# RHTO_05740, Protein of short-chain dehydrogenase/reductase SDR family, Rhodotorula toruloides [M7WDZ0]

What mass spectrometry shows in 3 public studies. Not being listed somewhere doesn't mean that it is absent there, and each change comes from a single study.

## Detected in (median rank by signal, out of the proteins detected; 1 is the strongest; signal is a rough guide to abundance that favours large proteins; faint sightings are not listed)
- cultured cells	no. 190 of 2800 (3 studies, 34 to 2000)

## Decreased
- xylose vs glucose as sole carbon source [Rhodotorula toruloides CBS 14 cells grown in batch bioreactor cultures under nitrogen limitation]: 3× (n=3)
- 168 h late stationary phase vs 48 h exponential phase [Rhodotorula toruloides cells grown on xylose in batch bioreactors]: 2.2× (n=3)
- xylose vs glucose as carbon source, exponential phase [Rhodotorula toruloides CCT 7815 cells grown in batch bioreactors in chemically defined mineral medium]: 9.9× (n=2)